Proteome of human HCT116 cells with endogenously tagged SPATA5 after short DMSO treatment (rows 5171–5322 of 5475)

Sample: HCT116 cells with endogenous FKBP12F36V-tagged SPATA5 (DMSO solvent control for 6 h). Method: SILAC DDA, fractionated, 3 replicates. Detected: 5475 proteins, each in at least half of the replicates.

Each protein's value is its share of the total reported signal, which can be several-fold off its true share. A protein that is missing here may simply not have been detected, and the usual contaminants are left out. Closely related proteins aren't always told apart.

{"Gene": "MYL6B", "Accession": "P14649", "Protein": "Myosin light chain 6B", "Amount (ppm)": 2.8, "Detected in": "2/3"}
{"Gene": "RNF14", "Accession": "Q9UBS8", "Protein": "E3 ubiquitin-protein ligase RNF14", "Amount (ppm)": 2.8, "Detected in": "2/3"}
{"Gene": "EZH2", "Accession": "Q15910", "Protein": "Histone-lysine N-methyltransferase EZH2", "Amount (ppm)": 2.8, "Detected in": "2/3"}
{"Gene": "SLC7A11", "Accession": "Q9UPY5", "Protein": "Cystine/glutamate transporter", "Amount (ppm)": 2.8, "Detected in": "2/3"}
{"Gene": "JMJD7", "Accession": "P0C870", "Protein": "Bifunctional peptidase and (3S)-lysyl hydroxylase JMJD7", "Amount (ppm)": 2.8, "Detected in": "3/3"}
{"Gene": "RASA3", "Accession": "Q14644", "Protein": "Ras GTPase-activating protein 3", "Amount (ppm)": 2.8, "Detected in": "2/3"}
{"Gene": "EVI5", "Accession": "O60447", "Protein": "Ecotropic viral integration site 5 protein homolog", "Amount (ppm)": 2.8, "Detected in": "3/3"}
{"Gene": "CYB5R4", "Accession": "Q7L1T6", "Protein": "Cytochrome b5 reductase 4", "Amount (ppm)": 2.8, "Detected in": "3/3"}
{"Gene": "AHR", "Accession": "P35869", "Protein": "Aryl hydrocarbon receptor", "Amount (ppm)": 2.8, "Detected in": "2/3"}
{"Gene": "EPHB2", "Accession": "P29323", "Protein": "Ephrin type-B receptor 2", "Amount (ppm)": 2.8, "Detected in": "2/3"}
{"Gene": "HMGN2", "Accession": "P05204", "Protein": "Non-histone chromosomal protein HMG-17", "Amount (ppm)": 2.8, "Detected in": "2/3"}
{"Gene": "SLC5A3", "Accession": "P53794", "Protein": "Sodium/myo-inositol cotransporter", "Amount (ppm)": 2.8, "Detected in": "3/3"}
{"Gene": "PAK6", "Accession": "Q9NQU5", "Protein": "Serine/threonine-protein kinase PAK 6", "Amount (ppm)": 2.7, "Detected in": "2/3"}
{"Gene": "TMEM179B", "Accession": "Q7Z7N9", "Protein": "Transmembrane protein 179B", "Amount (ppm)": 2.7, "Detected in": "2/3"}
{"Gene": "MTCL1", "Accession": "Q9Y4B5", "Protein": "Microtubule cross-linking factor 1", "Amount (ppm)": 2.7, "Detected in": "3/3"}
{"Gene": "VAMP2", "Accession": "P63027", "Protein": "Vesicle-associated membrane protein 2", "Amount (ppm)": 2.7, "Detected in": "2/3"}
{"Gene": "ICE2", "Accession": "Q659A1", "Protein": "Little elongation complex subunit 2", "Amount (ppm)": 2.7, "Detected in": "2/3"}
{"Gene": "FUT8", "Accession": "Q9BYC5", "Protein": "Alpha-(1,6)-fucosyltransferase", "Amount (ppm)": 2.7, "Detected in": "3/3"}
{"Gene": "VRK3", "Accession": "Q8IV63", "Protein": "Serine/threonine-protein kinase VRK3", "Amount (ppm)": 2.7, "Detected in": "2/3"}
{"Gene": "VPS8", "Accession": "Q8N3P4", "Protein": "Vacuolar protein sorting-associated protein 8 homolog", "Amount (ppm)": 2.7, "Detected in": "2/3"}
{"Gene": "MKNK1", "Accession": "Q9BUB5", "Protein": "MAP kinase-interacting serine/threonine-protein kinase 1", "Amount (ppm)": 2.7, "Detected in": "2/3"}
{"Gene": "PPCDC", "Accession": "Q96CD2", "Protein": "Phosphopantothenoylcysteine decarboxylase", "Amount (ppm)": 2.7, "Detected in": "3/3"}
{"Gene": "KDM2B", "Accession": "Q8NHM5", "Protein": "Lysine-specific demethylase 2B", "Amount (ppm)": 2.7, "Detected in": "2/3"}
{"Gene": "CRELD2", "Accession": "Q6UXH1", "Protein": "Protein disulfide isomerase CRELD2", "Amount (ppm)": 2.6, "Detected in": "3/3"}
{"Gene": "KIRREL1", "Accession": "Q96J84", "Protein": "Kin of IRRE-like protein 1", "Amount (ppm)": 2.6, "Detected in": "2/3"}
{"Gene": "ADAP1", "Accession": "O75689", "Protein": "Arf-GAP with dual PH domain-containing protein 1", "Amount (ppm)": 2.6, "Detected in": "2/3"}
{"Gene": "GLCE", "Accession": "O94923", "Protein": "D-glucuronyl C5-epimerase", "Amount (ppm)": 2.6, "Detected in": "3/3"}
{"Gene": "URGCP", "Accession": "Q8TCY9", "Protein": "Up-regulator of cell proliferation", "Amount (ppm)": 2.6, "Detected in": "2/3"}
{"Gene": "TOR2A", "Accession": "Q5JU69", "Protein": "Torsin-2A", "Amount (ppm)": 2.6, "Detected in": "2/3"}
{"Gene": "IMPA2", "Accession": "O14732", "Protein": "Inositol monophosphatase 2", "Amount (ppm)": 2.6, "Detected in": "2/3"}
{"Gene": "RAD51C", "Accession": "O43502", "Protein": "DNA repair protein RAD51 homolog 3", "Amount (ppm)": 2.6, "Detected in": "2/3"}
{"Gene": "FBXL6", "Accession": "Q8N531", "Protein": "F-box/LRR-repeat protein 6", "Amount (ppm)": 2.6, "Detected in": "2/3"}
{"Gene": "CYP24A1", "Accession": "Q07973", "Protein": "1,25-dihydroxyvitamin D(3) 24-hydroxylase, mitochondrial", "Amount (ppm)": 2.6, "Detected in": "2/3"}
{"Gene": "FAM120B", "Accession": "Q96EK7", "Protein": "Constitutive coactivator of peroxisome proliferator-activated receptor gamma", "Amount (ppm)": 2.6, "Detected in": "2/3"}
{"Gene": "EIF5A2", "Accession": "Q9GZV4", "Protein": "Eukaryotic translation initiation factor 5A-2", "Amount (ppm)": 2.6, "Detected in": "2/3"}
{"Gene": "TLE5", "Accession": "Q08117", "Protein": "TLE family member 5", "Amount (ppm)": 2.6, "Detected in": "2/3"}
{"Gene": "REXO1", "Accession": "Q8N1G1", "Protein": "RNA exonuclease 1 homolog", "Amount (ppm)": 2.6, "Detected in": "2/3"}
{"Gene": "NDUFAF6", "Accession": "Q330K2", "Protein": "NADH dehydrogenase (ubiquinone) complex I, assembly factor 6", "Amount (ppm)": 2.6, "Detected in": "2/3"}
{"Gene": "RWDD4", "Accession": "Q6NW29", "Protein": "RWD domain-containing protein 4", "Amount (ppm)": 2.6, "Detected in": "3/3"}
{"Gene": "TNS3", "Accession": "Q68CZ2", "Protein": "Tensin-3", "Amount (ppm)": 2.6, "Detected in": "2/3"}
{"Gene": "MAPKAP1", "Accession": "Q9BPZ7", "Protein": "Target of rapamycin complex 2 subunit MAPKAP1", "Amount (ppm)": 2.6, "Detected in": "2/3"}
{"Gene": "TICAM1", "Accession": "Q8IUC6", "Protein": "TIR domain-containing adapter molecule 1", "Amount (ppm)": 2.6, "Detected in": "2/3"}
{"Gene": "RBBP9", "Accession": "O75884", "Protein": "Serine hydrolase RBBP9", "Amount (ppm)": 2.6, "Detected in": "3/3"}
{"Gene": "UBN2", "Accession": "Q6ZU65", "Protein": "Ubinuclein-2", "Amount (ppm)": 2.6, "Detected in": "2/3"}
{"Gene": "SPINDOC", "Accession": "Q9BUA3", "Protein": "Spindlin interactor and repressor of chromatin-binding protein", "Amount (ppm)": 2.6, "Detected in": "2/3"}
{"Gene": "FAM83D", "Accession": "Q9H4H8", "Protein": "Protein FAM83D", "Amount (ppm)": 2.5, "Detected in": "2/3"}
{"Gene": "ZNF121", "Accession": "P58317", "Protein": "Zinc finger protein 121", "Amount (ppm)": 2.5, "Detected in": "2/3"}
{"Gene": "FNDC3B", "Accession": "Q53EP0", "Protein": "Fibronectin type III domain-containing protein 3B", "Amount (ppm)": 2.5, "Detected in": "2/3"}
{"Gene": "STARD10", "Accession": "Q9Y365", "Protein": "START domain-containing protein 10", "Amount (ppm)": 2.5, "Detected in": "2/3"}
{"Gene": "ARPIN", "Accession": "Q7Z6K5", "Protein": "Arpin", "Amount (ppm)": 2.5, "Detected in": "2/3"}
{"Gene": "UVSSA", "Accession": "Q2YD98", "Protein": "UV-stimulated scaffold protein A", "Amount (ppm)": 2.5, "Detected in": "2/3"}
{"Gene": "ING1", "Accession": "Q9UK53", "Protein": "Inhibitor of growth protein 1", "Amount (ppm)": 2.5, "Detected in": "2/3"}
{"Gene": "RASSF7", "Accession": "Q02833", "Protein": "Ras association domain-containing protein 7", "Amount (ppm)": 2.5, "Detected in": "2/3"}
{"Gene": "PRR14", "Accession": "Q9BWN1", "Protein": "Proline-rich protein 14", "Amount (ppm)": 2.5, "Detected in": "3/3"}
{"Gene": "MTMR3", "Accession": "Q13615", "Protein": "Phosphatidylinositol-3,5-bisphosphate 3-phosphatase MTMR3", "Amount (ppm)": 2.5, "Detected in": "3/3"}
{"Gene": "TMCC3", "Accession": "Q9ULS5", "Protein": "Transmembrane and coiled-coil domain protein 3", "Amount (ppm)": 2.5, "Detected in": "2/3"}
{"Gene": "CHD6", "Accession": "Q8TD26", "Protein": "Chromodomain-helicase-DNA-binding protein 6", "Amount (ppm)": 2.5, "Detected in": "2/3"}
{"Gene": "METTL2B", "Accession": "Q6P1Q9", "Protein": "tRNA N(3)-cytidine methyltransferase METTL2B", "Amount (ppm)": 2.5, "Detected in": "2/3"}
{"Gene": "ZNF250", "Accession": "P15622", "Protein": "Zinc finger protein 250", "Amount (ppm)": 2.5, "Detected in": "3/3"}
{"Gene": "NR2F6", "Accession": "P10588", "Protein": "Nuclear receptor subfamily 2 group F member 6", "Amount (ppm)": 2.5, "Detected in": "2/3"}
{"Gene": "SEC14L4/SEC14L6", "Accession": "Q9UDX3", "Protein": "SEC14-like protein 4", "Amount (ppm)": 2.5, "Detected in": "2/3"}
{"Gene": "BEND3", "Accession": "Q5T5X7", "Protein": "BEN domain-containing protein 3", "Amount (ppm)": 2.5, "Detected in": "2/3"}
{"Gene": "CTSH", "Accession": "P09668", "Protein": "Pro-cathepsin H", "Amount (ppm)": 2.4, "Detected in": "2/3"}
{"Gene": "ANKRD2", "Accession": "Q9GZV1", "Protein": "Ankyrin repeat domain-containing protein 2", "Amount (ppm)": 2.4, "Detected in": "3/3"}
{"Gene": "ZBTB8OS", "Accession": "Q8IWT0", "Protein": "Protein archease", "Amount (ppm)": 2.4, "Detected in": "3/3"}
{"Gene": "TUBB1", "Accession": "Q9H4B7", "Protein": "Tubulin beta-1 chain", "Amount (ppm)": 2.4, "Detected in": "2/3"}
{"Gene": "CHAC2", "Accession": "Q8WUX2", "Protein": "Glutathione-specific gamma-glutamylcyclotransferase 2", "Amount (ppm)": 2.4, "Detected in": "2/3"}
{"Gene": "BRD7", "Accession": "Q9NPI1", "Protein": "Bromodomain-containing protein 7", "Amount (ppm)": 2.4, "Detected in": "3/3"}
{"Gene": "TMOD2", "Accession": "Q9NZR1", "Protein": "Tropomodulin-2", "Amount (ppm)": 2.4, "Detected in": "3/3"}
{"Gene": "DENND11", "Accession": "A4D1U4", "Protein": "DENN domain-containing protein 11", "Amount (ppm)": 2.4, "Detected in": "2/3"}
{"Gene": "TPST1", "Accession": "O60507", "Protein": "Protein-tyrosine sulfotransferase 1", "Amount (ppm)": 2.4, "Detected in": "3/3"}
{"Gene": "PRXL2B", "Accession": "Q8TBF2", "Protein": "Prostamide/prostaglandin F synthase", "Amount (ppm)": 2.4, "Detected in": "2/3"}
{"Gene": "JUN", "Accession": "P05412", "Protein": "Transcription factor Jun", "Amount (ppm)": 2.4, "Detected in": "2/3"}
{"Gene": "IQSEC1", "Accession": "Q6DN90", "Protein": "IQ motif and SEC7 domain-containing protein 1", "Amount (ppm)": 2.4, "Detected in": "2/3"}
{"Gene": "GPS2", "Accession": "Q13227", "Protein": "G protein pathway suppressor 2", "Amount (ppm)": 2.3, "Detected in": "3/3"}
{"Gene": "ELP6", "Accession": "Q0PNE2", "Protein": "Elongator complex protein 6", "Amount (ppm)": 2.3, "Detected in": "2/3"}
{"Gene": "SYTL3", "Accession": "Q4VX76", "Protein": "Synaptotagmin-like protein 3", "Amount (ppm)": 2.3, "Detected in": "2/3"}
{"Gene": "PUS3", "Accession": "Q9BZE2", "Protein": "tRNA pseudouridine(38/39) synthase", "Amount (ppm)": 2.3, "Detected in": "2/3"}
{"Gene": "ERO1B", "Accession": "Q86YB8", "Protein": "ERO1-like protein beta", "Amount (ppm)": 2.3, "Detected in": "2/3"}
{"Gene": "PDE4DIP", "Accession": "Q5VU43", "Protein": "Myomegalin", "Amount (ppm)": 2.3, "Detected in": "2/3"}
{"Gene": "MLLT10", "Accession": "P55197", "Protein": "Protein AF-10", "Amount (ppm)": 2.3, "Detected in": "2/3"}
{"Gene": "BUB1", "Accession": "O43683", "Protein": "Mitotic checkpoint serine/threonine-protein kinase BUB1", "Amount (ppm)": 2.3, "Detected in": "2/3"}
{"Gene": "BMP4", "Accession": "P12644", "Protein": "Bone morphogenetic protein 4", "Amount (ppm)": 2.3, "Detected in": "2/3"}
{"Gene": "TCP11L1", "Accession": "Q9NUJ3", "Protein": "T-complex protein 11-like protein 1", "Amount (ppm)": 2.3, "Detected in": "2/3"}
{"Gene": "C18orf21", "Accession": "Q32NC0", "Protein": "UPF0711 protein C18orf21", "Amount (ppm)": 2.3, "Detected in": "2/3"}
{"Gene": "PPP1R35", "Accession": "Q8TAP8", "Protein": "Protein phosphatase 1 regulatory subunit 35", "Amount (ppm)": 2.3, "Detected in": "2/3"}
{"Gene": "SMIM13", "Accession": "P0DJ93", "Protein": "Small integral membrane protein 13", "Amount (ppm)": 2.3, "Detected in": "2/3"}
{"Gene": "FHL3", "Accession": "Q13643", "Protein": "Four and a half LIM domains protein 3", "Amount (ppm)": 2.3, "Detected in": "2/3"}
{"Gene": "TMEM168", "Accession": "Q9H0V1", "Protein": "Transmembrane protein 168", "Amount (ppm)": 2.2, "Detected in": "2/3"}
{"Gene": "ITPR1", "Accession": "Q14643", "Protein": "Inositol 1,4,5-trisphosphate-gated calcium channel ITPR1", "Amount (ppm)": 2.2, "Detected in": "2/3"}
{"Gene": "ZNF280D", "Accession": "Q6N043", "Protein": "Zinc finger protein 280D", "Amount (ppm)": 2.2, "Detected in": "2/3"}
{"Gene": "WNK2", "Accession": "Q9Y3S1", "Protein": "Serine/threonine-protein kinase WNK2", "Amount (ppm)": 2.2, "Detected in": "2/3"}
{"Gene": "KANSL2", "Accession": "Q9H9L4", "Protein": "KAT8 regulatory NSL complex subunit 2", "Amount (ppm)": 2.2, "Detected in": "2/3"}
{"Gene": "B3GNT2", "Accession": "Q9NY97", "Protein": "N-acetyllactosaminide beta-1,3-N-acetylglucosaminyltransferase 2", "Amount (ppm)": 2.2, "Detected in": "2/3"}
{"Gene": "LYRM2", "Accession": "Q9NU23", "Protein": "LYR motif-containing protein 2", "Amount (ppm)": 2.2, "Detected in": "2/3"}
{"Gene": "GALNT12", "Accession": "Q8IXK2", "Protein": "Polypeptide N-acetylgalactosaminyltransferase 12", "Amount (ppm)": 2.2, "Detected in": "3/3"}
{"Gene": "TRAPPC2L", "Accession": "Q9UL33", "Protein": "Trafficking protein particle complex subunit 2-like protein", "Amount (ppm)": 2.2, "Detected in": "2/3"}
{"Gene": "TOP1MT", "Accession": "E5RIC7", "Protein": "DNA topoisomerase I", "Amount (ppm)": 2.2, "Detected in": "2/3"}
{"Gene": "RNF13", "Accession": "O43567", "Protein": "E3 ubiquitin-protein ligase RNF13", "Amount (ppm)": 2.2, "Detected in": "2/3"}
{"Gene": "FAM111A", "Accession": "Q96PZ2", "Protein": "Serine protease FAM111A", "Amount (ppm)": 2.2, "Detected in": "2/3"}
{"Gene": "KANSL1L", "Accession": "A0AUZ9", "Protein": "KAT8 regulatory NSL complex subunit 1-like protein", "Amount (ppm)": 2.2, "Detected in": "2/3"}
{"Gene": "MCEE", "Accession": "Q96PE7", "Protein": "Methylmalonyl-CoA epimerase, mitochondrial", "Amount (ppm)": 2.2, "Detected in": "2/3"}
{"Gene": "IRF5", "Accession": "Q13568", "Protein": "Interferon regulatory factor 5", "Amount (ppm)": 2.2, "Detected in": "2/3"}
{"Gene": "TFAP2A/TFAP2E/TFAP2B", "Accession": "P05549", "Protein": "Transcription factor AP-2-alpha", "Amount (ppm)": 2.2, "Detected in": "3/3"}
{"Gene": "IRAK1", "Accession": "P51617", "Protein": "Interleukin-1 receptor-associated kinase 1", "Amount (ppm)": 2.1, "Detected in": "3/3"}
{"Gene": "HSPA2", "Accession": "P54652", "Protein": "Heat shock-related 70 kDa protein 2", "Amount (ppm)": 2.1, "Detected in": "2/3"}
{"Gene": "WDR76", "Accession": "Q9H967", "Protein": "WD repeat-containing protein 76", "Amount (ppm)": 2.1, "Detected in": "2/3"}
{"Gene": "MBIP", "Accession": "Q9NS73", "Protein": "MAP3K12-binding inhibitory protein 1", "Amount (ppm)": 2.1, "Detected in": "2/3"}
{"Gene": "RC3H2", "Accession": "Q9HBD1", "Protein": "Roquin-2", "Amount (ppm)": 2.1, "Detected in": "2/3"}
{"Gene": "TPPP", "Accession": "O94811", "Protein": "Tubulin polymerization-promoting protein", "Amount (ppm)": 2.1, "Detected in": "2/3"}
{"Gene": "SEMA4B", "Accession": "Q9NPR2", "Protein": "Semaphorin-4B", "Amount (ppm)": 2.1, "Detected in": "2/3"}
{"Gene": "KAT8", "Accession": "Q9H7Z6", "Protein": "Histone acetyltransferase KAT8", "Amount (ppm)": 2.1, "Detected in": "3/3"}
{"Gene": "RNF10", "Accession": "Q8N5U6", "Protein": "E3 ubiquitin-protein ligase RNF10", "Amount (ppm)": 2.1, "Detected in": "2/3"}
{"Gene": "EXTL3", "Accession": "O43909", "Protein": "Exostosin-like 3", "Amount (ppm)": 2.1, "Detected in": "3/3"}
{"Gene": "ZFP36L2", "Accession": "P47974", "Protein": "mRNA decay activator protein ZFP36L2", "Amount (ppm)": 2.1, "Detected in": "2/3"}
{"Gene": "ZNF16", "Accession": "P17020", "Protein": "Zinc finger protein 16", "Amount (ppm)": 2.1, "Detected in": "2/3"}
{"Gene": "RETREG2", "Accession": "Q8NC44", "Protein": "Reticulophagy regulator 2", "Amount (ppm)": 2.1, "Detected in": "3/3"}
{"Gene": "AEBP2", "Accession": "Q6ZN18", "Protein": "Zinc finger protein AEBP2", "Amount (ppm)": 2.1, "Detected in": "3/3"}
{"Gene": "NOS1AP", "Accession": "O75052", "Protein": "Carboxyl-terminal PDZ ligand of neuronal nitric oxide synthase protein", "Amount (ppm)": 2.1, "Detected in": "2/3"}
{"Gene": "ALKBH2", "Accession": "Q6NS38", "Protein": "DNA oxidative demethylase ALKBH2", "Amount (ppm)": 2.1, "Detected in": "2/3"}
{"Gene": "RAB27A", "Accession": "P51159", "Protein": "Ras-related protein Rab-27A", "Amount (ppm)": 2.1, "Detected in": "2/3"}
{"Gene": "SLC20A2", "Accession": "Q08357", "Protein": "Sodium-dependent phosphate transporter 2", "Amount (ppm)": 2.1, "Detected in": "2/3"}
{"Gene": "LDB1", "Accession": "Q86U70", "Protein": "LIM domain-binding protein 1", "Amount (ppm)": 2, "Detected in": "2/3"}
{"Gene": "PYGO2", "Accession": "Q9BRQ0", "Protein": "Pygopus homolog 2", "Amount (ppm)": 2, "Detected in": "2/3"}
{"Gene": "FASTKD3", "Accession": "Q14CZ7", "Protein": "FAST kinase domain-containing protein 3, mitochondrial", "Amount (ppm)": 2, "Detected in": "2/3"}
{"Gene": "ZNF114", "Accession": "Q8NC26", "Protein": "Zinc finger protein 114", "Amount (ppm)": 2, "Detected in": "2/3"}
{"Gene": "SLC29A2", "Accession": "Q14542", "Protein": "Equilibrative nucleoside transporter 2", "Amount (ppm)": 2, "Detected in": "2/3"}
{"Gene": "ZFAND6", "Accession": "Q6FIF0", "Protein": "AN1-type zinc finger protein 6", "Amount (ppm)": 2, "Detected in": "2/3"}
{"Gene": "TMEM106B", "Accession": "Q9NUM4", "Protein": "Transmembrane protein 106B", "Amount (ppm)": 2, "Detected in": "2/3"}
{"Gene": "ZFY/ZFX", "Accession": "P08048", "Protein": "Zinc finger Y-chromosomal protein", "Amount (ppm)": 2, "Detected in": "2/3"}
{"Gene": "METTL26", "Accession": "Q96S19", "Protein": "Methyltransferase-like 26", "Amount (ppm)": 2, "Detected in": "3/3"}
{"Gene": "XRCC3", "Accession": "O43542", "Protein": "DNA repair protein XRCC3", "Amount (ppm)": 2, "Detected in": "3/3"}
{"Gene": "LTBP3", "Accession": "Q9NS15", "Protein": "Latent-transforming growth factor beta-binding protein 3", "Amount (ppm)": 2, "Detected in": "2/3"}
{"Gene": "TXNDC9", "Accession": "O14530", "Protein": "Thioredoxin domain-containing protein 9", "Amount (ppm)": 2, "Detected in": "2/3"}
{"Gene": "PFKFB4", "Accession": "Q16877", "Protein": "6-phosphofructo-2-kinase/fructose-2,6-bisphosphatase 4", "Amount (ppm)": 2, "Detected in": "2/3"}
{"Gene": "CLGN", "Accession": "O14967", "Protein": "Calmegin", "Amount (ppm)": 2, "Detected in": "2/3"}
{"Gene": "CWC25", "Accession": "Q9NXE8", "Protein": "Pre-mRNA-splicing factor CWC25 homolog", "Amount (ppm)": 1.9, "Detected in": "3/3"}
{"Gene": "WIPI1", "Accession": "Q5MNZ9", "Protein": "WD repeat domain phosphoinositide-interacting protein 1", "Amount (ppm)": 1.9, "Detected in": "2/3"}
{"Gene": "RHOBTB3", "Accession": "O94955", "Protein": "Rho-related BTB domain-containing protein 3", "Amount (ppm)": 1.9, "Detected in": "2/3"}
{"Gene": "ATG101", "Accession": "Q9BSB4", "Protein": "Autophagy-related protein 101", "Amount (ppm)": 1.9, "Detected in": "2/3"}
{"Gene": "GNB1L", "Accession": "Q9BYB4", "Protein": "Guanine nucleotide-binding protein subunit beta-like protein 1", "Amount (ppm)": 1.9, "Detected in": "3/3"}
{"Gene": "MTMR9", "Accession": "Q96QG7", "Protein": "Myotubularin-related protein 9", "Amount (ppm)": 1.9, "Detected in": "2/3"}
{"Gene": "RAB29", "Accession": "O14966", "Protein": "Ras-related protein Rab-7L1", "Amount (ppm)": 1.9, "Detected in": "2/3"}
{"Gene": "RAB20", "Accession": "Q9NX57", "Protein": "Ras-related protein Rab-20", "Amount (ppm)": 1.9, "Detected in": "2/3"}
{"Gene": "CABIN1", "Accession": "Q9Y6J0", "Protein": "Calcineurin-binding protein cabin-1", "Amount (ppm)": 1.9, "Detected in": "2/3"}
{"Gene": "IP6K1", "Accession": "Q92551", "Protein": "Inositol hexakisphosphate kinase 1", "Amount (ppm)": 1.9, "Detected in": "2/3"}
{"Gene": "TYK2", "Accession": "P29597", "Protein": "Non-receptor tyrosine-protein kinase TYK2", "Amount (ppm)": 1.9, "Detected in": "3/3"}
{"Gene": "SASH1", "Accession": "O94885", "Protein": "SAM and SH3 domain-containing protein 1", "Amount (ppm)": 1.9, "Detected in": "2/3"}
{"Gene": "AASS", "Accession": "Q9UDR5", "Protein": "Alpha-aminoadipic semialdehyde synthase, mitochondrial", "Amount (ppm)": 1.9, "Detected in": "2/3"}
{"Gene": "GNPTG", "Accession": "Q9UJJ9", "Protein": "N-acetylglucosamine-1-phosphotransferase subunit gamma", "Amount (ppm)": 1.9, "Detected in": "2/3"}
{"Gene": "SNX19", "Accession": "Q92543", "Protein": "Sorting nexin-19", "Amount (ppm)": 1.9, "Detected in": "2/3"}
{"Gene": "USF2", "Accession": "Q15853", "Protein": "Upstream stimulatory factor 2", "Amount (ppm)": 1.9, "Detected in": "2/3"}